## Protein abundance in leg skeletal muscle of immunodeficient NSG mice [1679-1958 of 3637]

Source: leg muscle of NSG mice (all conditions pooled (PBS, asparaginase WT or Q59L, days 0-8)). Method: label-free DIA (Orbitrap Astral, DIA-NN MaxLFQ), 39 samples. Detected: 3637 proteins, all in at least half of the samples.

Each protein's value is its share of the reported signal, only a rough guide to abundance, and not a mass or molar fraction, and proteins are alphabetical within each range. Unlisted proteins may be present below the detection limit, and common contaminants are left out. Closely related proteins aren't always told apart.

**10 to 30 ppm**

| gene | protein |
| --- | --- |
| Abcb7 | Iron-sulfur clusters transporter ABCB7, mitochondrial |
| Abcf1 | ATP-binding cassette sub-family F member 1 |
| Abcf3 | ATP-binding cassette sub-family F member 3 |
| Acin1 | Apoptotic chromatin condensation inducer in the nucleus |
| Acly | ATP-citrate synthase |
| Acsl3 | Fatty acid CoA ligase Acsl3 |
| Actl6a | Actin-like protein 6A |
| Ada | Adenosine deaminase |
| Add3 | Gamma-adducin |
| Agfg1 | Arf-GAP domain and FG repeat-containing protein 1 |
| Akap1 | A-kinase anchor protein 1, mitochondrial |
| Akt1s1 | Proline-rich AKT1 substrate 1 |
| Amy1 | Alpha-amylase 1 |
| Ano10 | Anoctamin-10 |
| Ap2a2 | AP-2 complex subunit alpha-2 |
| Ap2b1 | AP-2 complex subunit beta |
| Ap2m1 | AP-2 complex subunit mu |
| Arcn1 | Coatomer subunit delta |
| Arih1 | E3 ubiquitin-protein ligase ARIH1 |
| Arl1 | ADP-ribosylation factor-like protein 1 |
| Arpc1b | Actin-related protein 2/3 complex subunit 1B |
| Asl | Argininosuccinate lyase |
| Aspscr1 | Tether containing UBX domain for GLUT4 |
| Atad1 | Outer mitochondrial transmembrane helix translocase |
| Atad3a | ATPase family AAA domain-containing protein 3A |
| Atp2b1 | Plasma membrane calcium-transporting ATPase 1 |
| Atpaf1 | ATP synthase mitochondrial F1 complex assembly factor 1 |
| Bag2 | BAG family molecular chaperone regulator 2 |
| Bckdhb | 2-oxoisovalerate dehydrogenase subunit beta, mitochondrial |
| Bclaf1 | Bcl-2-associated transcription factor 1 |
| Bnip1 | Vesicle transport protein SEC20 |
| Borcs5 | BLOC-1-related complex subunit 5 |
| Bpnt1 | 3'(2'),5'-bisphosphate nucleotidase 1 |
| Bub3 | Mitotic checkpoint protein BUB3 |
| Bzw2 | eIF5-mimic protein 1 |
| Cacnb2 | Voltage-dependent L-type calcium channel subunit beta-2 |
| Capn2 | Calpain-2 catalytic subunit |
| Ccdc6 | Coiled-coil domain-containing protein 6 |
| Ccdc91 | Coiled-coil domain-containing protein 91 |
| Cdc34 | Ubiquitin-conjugating enzyme E2 R1 |
| Cdkn1b | Cyclin-dependent kinase inhibitor 1B |
| Ces1f | Carboxylesterase 1F |
| Cfd | Complement factor D |
| Chordc1 | Cysteine and histidine-rich domain-containing protein 1 |
| Chp1 | Calcineurin B homologous protein 1 |
| Cisd2 | CDGSH iron-sulfur domain-containing protein 2 |
| Clic4 | Chloride intracellular channel protein 4 |
| Clpb | Mitochondrial disaggregase |
| Clpp | ATP-dependent Clp protease proteolytic subunit, mitochondrial |
| Col14a1 | Collagen alpha-1(XIV) chain |
| Commd3 | COMM domain-containing protein 3 |
| Cpped1 | Serine/threonine-protein phosphatase CPPED1 |
| Cpq | Carboxypeptidase Q |
| Cpsf6 | Cleavage and polyadenylation specificity factor subunit 6 |
| Csnk2b | Casein kinase II subunit beta |
| Cul2 | Cullin-2 |
| Cuta | Protein CutA |
| Cygb | Cytoglobin |
| Dab2 | Disabled homolog 2 |
| Dad1 | Dolichyl-diphosphooligosaccharide--protein glycosyltransferase subunit DAD1 |
| Dbnl | Drebrin-like protein |
| Dcps | m7GpppX diphosphatase |
| Dctn1 | Dynactin subunit 1 |
| Dctn3 | Dynactin subunit 3 |
| Denr | Density-regulated protein |
| Derl1 | Derlin-1 |
| Dffa | DNA fragmentation factor subunit alpha |
| Dhps | Deoxyhypusine synthase |
| Dhrs7b | Dehydrogenase/reductase SDR family member 7B |
| Dhx15 | ATP-dependent RNA helicase DHX15 |
| Dip2c | Disco interacting protein 2 homolog C |
| Dnajb2 | DnaJ homolog subfamily B member 2 |
| Dnajc11 | DnaJ homolog subfamily C member 11 |
| Dohh | Deoxyhypusine hydroxylase |
| Dpep1 | Dipeptidase 1 |
| Dpp9 | Dipeptidyl peptidase 9 |
| Dync2i1 | Cytoplasmic dynein 2 intermediate chain 1 |
| Dynll2 | Dynein light chain 2, cytoplasmic |
| Eea1 | Early endosome antigen 1 |
| Egfr | Epidermal growth factor receptor |
| Eif2b3 | Translation initiation factor eIF2B subunit gamma |
| Eif3c | Eukaryotic translation initiation factor 3 subunit C |
| Eif4a3 | Eukaryotic initiation factor 4A-III |
| Eif4ebp1 | Eukaryotic translation initiation factor 4E-binding protein 1 |
| Eps15l1 | Epidermal growth factor receptor substrate 15-like 1 |
| Erc1 | ELKS/Rab6-interacting/CAST family member 1 |
| Evpl | Envoplakin |
| Exosc10 | Exosome complex component 10 |
| Fam98c | Family with sequence similarity 98, member C |
| Fbxo40 | F-box only protein 40 |
| Fcgbpl1 | Mucin-2 |
| Fdps | Farnesyl pyrophosphate synthase |
| Fgf1 | Fibroblast growth factor 1 |
| Fkbp5 | Peptidyl-prolyl cis-trans isomerase FKBP5 |
| Ftl1 | Ferritin light chain 1 |
| Fxn | Frataxin, mitochondrial |
| G3bp2 | Ras GTPase-activating protein-binding protein 2 |
| Gcc2 | GRIP and coiled-coil domain-containing protein 2 |
| Gclc | Glutamate--cysteine ligase catalytic subunit |
| Gga1 | ADP-ribosylation factor-binding protein GGA1 |
| Golga4 | Golgin subfamily A member 4 |
| Gpx7 | Glutathione peroxidase 7 |
| Gripap1 | GRIP1-associated protein 1 |
| H2-L | H-2 class I histocompatibility antigen, L-D alpha chain |
| H2-Q10 | H-2 class I histocompatibility antigen, Q10 alpha chain |
| Hars2 | Histidine--tRNA ligase, mitochondrial |
| Hbs1l | HBS1-like protein |
| Hdac1 | Histone deacetylase 1 |
| Hmcn2 | Hemicentin-2 |
| Hnrnpa0 | Heterogeneous nuclear ribonucleoprotein A0 |
| Hnrnph2 | Heterogeneous nuclear ribonucleoprotein H2 |
| Hprt1 | Hypoxanthine-guanine phosphoribosyltransferase |
| Hras | GTPase HRas |
| Hsdl1 | Inactive hydroxysteroid dehydrogenase-like protein 1 |
| Hspa2 | Heat shock-related 70 kDa protein 2 |
| Hypk | Huntingtin-interacting protein K |
| Igfbp7 | Insulin-like growth factor-binding protein 7 |
| Il1rap | Interleukin-1 receptor accessory protein |
| Inhca | Inhibitor of carbonic anhydrase |
| Iqgap1 | Ras GTPase-activating-like protein IQGAP1 |
| Itgb1 | Integrin beta-1 |
| Itsn1 | Intersectin-1 |
| Jagn1 | Protein jagunal homolog 1 |
| Kif1c | Kinesin-like protein KIF1C |
| Kpnb1 | Importin subunit beta-1 |
| Kras | GTPase KRas |
| Lama4 | Laminin subunit alpha-4 |
| Lamp2 | Lysosome-associated membrane glycoprotein 2 |
| Lancl2 | LanC-like protein 2 |
| Lipe | Hormone-sensitive lipase |
| Lnpk | Endoplasmic reticulum junction formation protein lunapark |
| Lrrfip1 | Leucine-rich repeat flightless-interacting protein 1 |
| Luc7l2 | Putative RNA-binding protein Luc7-like 2 |
| Manf | Mesencephalic astrocyte-derived neurotrophic factor |
| Map3k20 | Mitogen-activated protein kinase kinase kinase 20 |
| Matr3 | Matrin-3 |
| Mcam | Cell surface glycoprotein MUC18 |
| Mcee | Methylmalonyl-CoA epimerase, mitochondrial |
| Mcpt4 | Mast cell protease 4 |
| Mecp2 | Methyl-CpG-binding protein 2 |
| Mlec | Malectin |
| Mpc2 | Mitochondrial pyruvate carrier 2 |
| Mpp1 | 55 kDa erythrocyte membrane protein |
| Mrc1 | Macrophage mannose receptor 1 |
| Mrpl15 | Large ribosomal subunit protein uL15m |
| Mrpl19 | Large ribosomal subunit protein bL19m |
| Mrpl21 | Large ribosomal subunit protein bL21m |
| Mrpl39 | Large ribosomal subunit protein mL39 |
| Mrpl40 | Large ribosomal subunit protein mL40 |
| Mrps22 | Small ribosomal subunit protein mS22 |
| Mrps28 | Small ribosomal subunit protein bS1m |
| Mstn | Growth/differentiation factor 8 |
| Mtfp1 | Mitochondrial fission process protein 1 |
| Mtres1 | Mitochondrial transcription rescue factor 1 |
| Mtx1 | Metaxin-1 |
| Mtx2 | Metaxin-2 |
| Mustn1 | Musculoskeletal embryonic nuclear protein 1 |
| Myo1d | Unconventional myosin-Id |
| Nae1 | NEDD8-activating enzyme E1 regulatory subunit |
| Ndufaf2 | NADH dehydrogenase [ubiquinone] 1 alpha subcomplex assembly factor 2 |
| Ndufb1 | NADH dehydrogenase [ubiquinone] 1 beta subcomplex subunit 1 |
| Nhlrc1 | E3 ubiquitin-protein ligase NHLRC1 |
| Nln | Neurolysin, mitochondrial |
| Nlrx1 | NLR family member X1 |
| Nmi | N-myc-interactor |
| Nmt1 | Glycylpeptide N-tetradecanoyltransferase 1 |
| Nomo1 | BOS complex subunit NOMO1 |
| Nrdc | Nardilysin |
| Nt5c1a | Cytosolic 5'-nucleotidase 1A |
| Nudcd1 | NudC domain-containing protein 1 |
| Nudt16 | U8 snoRNA-decapping enzyme |
| Nup98 | Nuclear pore complex protein Nup98-Nup96 |
| Ociad1 | OCIA domain-containing protein 1 |
| Oxsm | 3-oxoacyl-[acyl-carrier-protein] synthase, mitochondrial |
| Pak2 | Serine/threonine-protein kinase PAK 2 |
| Palmd | Palmdelphin |
| Paox | Peroxisomal N(1)-acetyl-spermine/spermidine oxidase |
| Parp1 | Poly [ADP-ribose] polymerase 1 |
| Pcyox1 | Prenylcysteine oxidase 1 |
| Pdcl3 | Phosducin-like protein 3 |
| Pdk4 | [Pyruvate dehydrogenase (acetyl-transferring)] kinase isozyme 4, mitochondrial |
| Pfdn5 | Prefoldin subunit 5 |
| Pfkfb1 | 6-phosphofructo-2-kinase/fructose-2,6-bisphosphatase 1 |
| Pgrmc2 | Membrane-associated progesterone receptor component 2 |
| Picalm | Phosphatidylinositol-binding clathrin assembly protein |
| Pigs | GPI-anchor transamidase component PIGS |
| Pin4 | Peptidyl-prolyl cis-trans isomerase NIMA-interacting 4 |
| Pip4k2b | Phosphatidylinositol 5-phosphate 4-kinase type-2 beta |
| Plaat3 | Phospholipase A and acyltransferase 3 |
| Plcd1 | 1-phosphatidylinositol 4,5-bisphosphate phosphodiesterase delta-1 |
| Plekhf1 | Pleckstrin homology domain-containing family F member 1 |
| Plod1 | Procollagen-lysine,2-oxoglutarate 5-dioxygenase 1 |
| Pm20d2 | Xaa-Arg dipeptidase |
| Pnpt1 | Polyribonucleotide nucleotidyltransferase 1, mitochondrial |
| Poldip2 | Polymerase delta-interacting protein 2 |
| Por | NADPH--cytochrome P450 reductase |
| Ppil1 | Peptidyl-prolyl cis-trans isomerase-like 1 |
| Ppp1r12a | Protein phosphatase 1 regulatory subunit 12A |
| Ppp1r2 | Protein phosphatase inhibitor 2 |
| Ppp3cb | Serine/threonine-protein phosphatase 2B catalytic subunit beta isoform |
| Pptc7 | Protein phosphatase PTC7 homolog |
| Prph | Peripherin |
| Prpsap1 | Phosphoribosyl pyrophosphate synthase-associated protein 1 |
| Prrc2a | Protein PRRC2A |
| Psip1 | PC4 and SFRS1-interacting protein |
| Psmd5 | 26S proteasome non-ATPase regulatory subunit 5 |
| Psmd8 | 26S proteasome non-ATPase regulatory subunit 8 |
| Psmf1 | Proteasome inhibitor PI31 subunit |
| Puf60 | Poly(U)-binding-splicing factor PUF60 |
| Qki | KH domain-containing RNA-binding protein QKI |
| Rab14 | Ras-related protein Rab-14 |
| Rab21 | Ras-related protein Rab-21 |
| Rac1 | Ras-related C3 botulinum toxin substrate 1 |
| Ranbp2 | E3 SUMO-protein ligase RanBP2 |
| Rbm8a | RNA-binding protein 8A |
| Rcan1 | Calcipressin-1 |
| Rnps1 | RNA-binding protein with serine-rich domain 1 |
| Rpe | Ribulose-phosphate 3-epimerase |
| Rpl32 | Large ribosomal subunit protein eL32 |
| Rps17 | Small ribosomal subunit protein eS17 |
| Rps6ka3 | Ribosomal protein S6 kinase alpha-3 |
| Rtn4ip1 | NAD(P)H oxidoreductase RTN4IP1, mitochondrial |
| Rwdd1 | RWD domain-containing protein 1 |
| Sbds | Ribosome maturation protein SBDS |
| Sbp | Prostatic spermine-binding protein |
| Sec61b | Protein transport protein Sec61 subunit beta |
| Septin9 | Septin-9 |
| Serpina6 | Corticosteroid-binding globulin |
| Sf3b3 | Splicing factor 3B subunit 3 |
| Sfxn3 | Sideroflexin-3 |
| Sgcg | Gamma-sarcoglycan |
| Shmt2 | Serine hydroxymethyltransferase, mitochondrial |
| Slc25a42 | Mitochondrial coenzyme A transporter SLC25A42 |
| Slc2a4 | Solute carrier family 2, facilitated glucose transporter member 4 |
| Slc3a2 | Amino acid transporter heavy chain SLC3A2 |
| Slmap | Sarcolemmal membrane-associated protein |
| Smyd2 | N-lysine methyltransferase SMYD2 |
| Snap23 | Synaptosomal-associated protein 23 |
| Snrpg | Small nuclear ribonucleoprotein G |
| Snx12 | Sorting nexin-12 |
| Sorbs3 | Vinexin |
| Sord | Sorbitol dehydrogenase |
| Spta1 | Spectrin alpha chain, erythrocytic 1 |
| Sqor | Sulfide:quinone oxidoreductase, mitochondrial |
| Steap3 | Metalloreductase STEAP3 |
| Svs4 | Seminal vesicle secretory protein 4 |
| Tgfbi | Transforming growth factor-beta-induced protein ig-h3 |
| Thbs4 | Thrombospondin-4 |
| Thrap3 | Thyroid hormone receptor-associated protein 3 |
| Tigar | Fructose-2,6-bisphosphatase TIGAR |
| Timm50 | Mitochondrial import inner membrane translocase subunit TIM50 |
| Tjp1 | Tight junction protein 1 |
| Tmed10 | Transmembrane emp24 domain-containing protein 10 |
| Tmed9 | Transmembrane emp24 domain-containing protein 9 |
| Tmem43 | Transmembrane protein 43 |
| Tmem65 | Transmembrane protein 65 |
| Tmlhe | Trimethyllysine dioxygenase, mitochondrial |
| Tmod3 | Tropomodulin-3 |
| Tnip1 | TNFAIP3-interacting protein 1 |
| Tppp | Tubulin polymerization-promoting protein |
| Tpr | Nucleoprotein TPR |
| Tsg101 | Tumor susceptibility gene 101 protein |
| Tspan8 | Tetraspanin-8 |
| Tubb2a | Tubulin beta-2A chain |
| Txndc12 | Thioredoxin domain-containing protein 12 |
| Uap1 | UDP-N-acetylhexosamine pyrophosphorylase |
| Uba3 | NEDD8-activating enzyme E1 catalytic subunit |
| Ube2i | SUMO-conjugating enzyme UBC9 |
| Uchl5 | Ubiquitin carboxyl-terminal hydrolase isozyme L5 |
| Uros | Uroporphyrinogen-III synthase |
| Usp4 | Ubiquitin carboxyl-terminal hydrolase 4 |
| Usp7 | Ubiquitin carboxyl-terminal hydrolase 7 |
| Utrn | Utrophin |
| Vars1 | Valine--tRNA ligase |
| Vps13c | Intermembrane lipid transfer protein VPS13C |
| Wdr45b | WD repeat domain phosphoinositide-interacting protein 3 |
| Wipi2 | WD repeat domain phosphoinositide-interacting protein 2 |
| Wnk1 | Serine/threonine-protein kinase WNK1 |
| Xrcc6 | X-ray repair cross-complementing protein 6 |
| Zbtb8os | Protein archease |